**SPART – Uncharacterized protein, Equus caballus**

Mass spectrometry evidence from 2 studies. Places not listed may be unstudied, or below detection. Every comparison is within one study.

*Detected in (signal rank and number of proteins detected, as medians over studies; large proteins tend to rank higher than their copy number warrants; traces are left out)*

right atrium	rank 1600 of 4800 (1 study)
left atrium	rank 1600 of 4500 (1 study)
left ventricle	rank 1600 of 4500 (1 study)
right ventricle	rank 1700 of 4600 (1 study)
deep digital flexor tendon	rank 2400 of 3900 (1 study)
superficial digital flexor tendon	rank 3000 of 4600 (1 study)